2-Methyladenosine

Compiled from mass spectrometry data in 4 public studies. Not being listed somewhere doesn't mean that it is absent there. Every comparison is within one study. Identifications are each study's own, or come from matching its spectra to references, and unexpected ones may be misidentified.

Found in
amniotic fluid (Homo sapiens)  1 study
kidney cortex (Mus musculus)  1 study
leaf (Oryza sativa)  1 study

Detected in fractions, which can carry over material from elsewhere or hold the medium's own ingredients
cultured cells, mRNA-enriched RNA (Thermococcus sp. AM4)  1 study